== SM with a 23:1 acyl chain ==

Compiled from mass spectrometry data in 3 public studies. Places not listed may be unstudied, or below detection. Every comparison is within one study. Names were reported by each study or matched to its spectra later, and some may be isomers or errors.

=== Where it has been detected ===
• blood plasma (Homo sapiens) | 1 study
• epididymal adipose tissue (Mus musculus) | 1 study
• cerebral cortex (Mus musculus) | 1 study
• liver (Mus musculus) | 1 study
• skeletal muscle (Mus musculus) | 1 study

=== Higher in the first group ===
• cerebral cortex of male C57BL/6J mice | aged (112 weeks) vs young (8 weeks) | 2.2× (n=5)